DRBM domain-containing protein (A0A3Q2UBB9), Gallus gallus

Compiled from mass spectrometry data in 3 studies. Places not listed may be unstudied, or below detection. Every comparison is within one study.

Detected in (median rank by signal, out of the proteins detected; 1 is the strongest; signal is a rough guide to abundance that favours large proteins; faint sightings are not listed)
* midbrain: no. 2700 of 5800 (1 study)
* chondrogenic micromass culture: no. 3800 of 5900 (1 study)

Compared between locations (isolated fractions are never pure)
* migrasomes (trypsin) vs cell body — Gallus gallus embryo cells — 1.3× lower (n=2)